Title: PA0587 UPF0229 protein PA0587 in Pseudomonas aeruginosa [Q9I5V0]

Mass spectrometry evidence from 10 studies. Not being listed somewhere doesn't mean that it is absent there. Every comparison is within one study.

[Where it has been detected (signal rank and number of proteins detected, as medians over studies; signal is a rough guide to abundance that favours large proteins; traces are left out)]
* cultured cells  rank 1000 of 3100 (8 studies, middle half 680 to 1300)
* cultured cells (Pseudomonas aeruginosa with Pseudomonas phage phiKZ)  rank 1400 of 3000 (2 studies, 1300 to 1500)
* cultured cells (Pseudomonas aeruginosa with Pseudomonas phage WCHPA-P1)  rank 1600 of 3400 (1 study)

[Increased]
* hydrogen peroxide (2 h) vs untreated 2 h control, in Pseudomonas aeruginosa clinical isolate LESB58 grown in cation-adjusted Mueller-Hinton broth: 3.3x (n=4)